## Schizosaccharomyces pombe rpl1001 – Large ribosomal subunit protein uL16A

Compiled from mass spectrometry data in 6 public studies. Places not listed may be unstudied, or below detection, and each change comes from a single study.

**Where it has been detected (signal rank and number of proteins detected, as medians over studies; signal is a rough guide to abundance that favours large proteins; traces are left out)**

* cultured cells — no. 220 of 2400 (4 studies, 91 to 430)

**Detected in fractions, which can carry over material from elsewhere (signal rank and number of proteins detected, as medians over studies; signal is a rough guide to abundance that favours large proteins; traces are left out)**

* cultured cells, culture medium — no. 660 of 2800 (1 study)

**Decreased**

* Schizosaccharomyces pombe whole-cell lysates; phosphate-free medium for 4 h vs before starvation: 1.6×
* Schizosaccharomyces pombe whole-cell lysates; phosphate-free medium for 8 h vs before starvation: 3.4×
* Schizosaccharomyces pombe whole-cell lysates; phosphate-free medium for 12 h vs before starvation: 4.6×
* Schizosaccharomyces pombe whole-cell lysates; phosphate-free medium for 24 h vs before starvation: 8.3×